# Mus musculus Sodium- and chloride-dependent transporter XTRP3B (Slc6a20b) [O88575]

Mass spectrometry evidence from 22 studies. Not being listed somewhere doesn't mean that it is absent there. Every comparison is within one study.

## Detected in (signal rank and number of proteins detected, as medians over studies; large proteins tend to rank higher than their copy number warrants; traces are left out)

- kidney tubules — rank 1400 of 6100 (2 studies, 1300 to 1500)
- glomerulus — rank 1500 of 6200 (2 studies, 1400 to 1500)
- kidney — rank 1900 of 5900 (15 studies, middle half 1300 to 2100)
- urine — rank 1200 of 2000 (1 study)
- retina — rank 4400 of 7300 (1 study)
- liver — rank 7100 of 11000 (1 study)

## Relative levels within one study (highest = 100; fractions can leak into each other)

- kidney 100
- kidney 100, liver 30, brain 21

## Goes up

- 4 weeks vs 1 week of age — kidney of C57BL/6J mice — 3.8-fold (n=10)

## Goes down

- liver-specific Uox knockout vs control — kidney of mice with hepatocyte-specific Uox deletion and control mice — 1.7-fold (n=6)

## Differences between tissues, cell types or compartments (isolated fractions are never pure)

- kidney vs brain — Mus musculus — 4.7-fold higher (n=2)
- kidney vs liver, ZT10 — Mus musculus nuclear extract — quantified only in Kidney ZT10 (n=3)
- lung vs kidney — Mus musculus — quantified only in kidney (n=3)